# Slimp (Serine--tRNA synthetase-like protein Slimp), Drosophila melanogaster

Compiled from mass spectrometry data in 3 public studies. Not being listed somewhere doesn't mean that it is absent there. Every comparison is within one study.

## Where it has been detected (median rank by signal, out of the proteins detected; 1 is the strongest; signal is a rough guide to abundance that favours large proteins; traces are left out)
- S2R+ cells — no. 2400 of 4200 (1 study)
- prepupa — no. 4000 of 6900 (1 study)

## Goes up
- POLγ exonuclease-deficient mtDNA mutator vs tamas wild-type control — fat body of third instar Drosophila melanogaster larvae — 2.5× (n=4)
- heterozygous dilp1 mutation vs mtDNA mutator alone — whole third instar Drosophila melanogaster larvae — 1.7× (n=4)